Crag – DENN domain-containing protein Crag, Drosophila melanogaster

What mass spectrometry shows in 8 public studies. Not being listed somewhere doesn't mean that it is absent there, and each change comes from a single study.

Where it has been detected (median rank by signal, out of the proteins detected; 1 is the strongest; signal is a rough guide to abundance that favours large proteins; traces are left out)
- S2R+ cells | rank 750 of 4200 (1 study)
- head | rank 1200 of 4600 (4 studies, 560 to 2900)
- prepupa | rank 3100 of 6900 (1 study)

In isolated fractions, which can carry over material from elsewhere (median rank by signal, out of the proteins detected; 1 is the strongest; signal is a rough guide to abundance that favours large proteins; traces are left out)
- S2 cells, lipid droplets | rank 520 of 4100 (1 study)

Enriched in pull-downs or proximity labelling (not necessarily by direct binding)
- streptavidin pull-downs of biotinylated proteins from flies with pan-neuronal expression of TurboID-Rab2; active TurboID-Rab2 Q65L vs inactive TurboID-Rab2 S20N: 2.2x (n=4)